Pleurotus ostreatus TcdB_toxin_midN domain-containing protein (PLEOSDRAFT_170656) [A0A067NKW2]

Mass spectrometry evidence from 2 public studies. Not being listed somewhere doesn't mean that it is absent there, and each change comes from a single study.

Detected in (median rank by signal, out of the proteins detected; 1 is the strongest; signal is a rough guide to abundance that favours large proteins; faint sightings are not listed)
* cultured cells  rank 990 of 3500 (2 studies, 330 to 1700)

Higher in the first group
* Pleurotus ostreatus mycelium grown in submerged culture; 70% glucose/30% xylose vs glucose only as carbon source: 1.9× (n=2)
* Pleurotus ostreatus mycelium grown in submerged culture; 30% glucose/70% xylose vs glucose only as carbon source: 2.6× (n=2)

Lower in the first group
* Pleurotus ostreatus mycelium grown in submerged culture; xylose only vs glucose only as carbon source: 7.9× (n=2)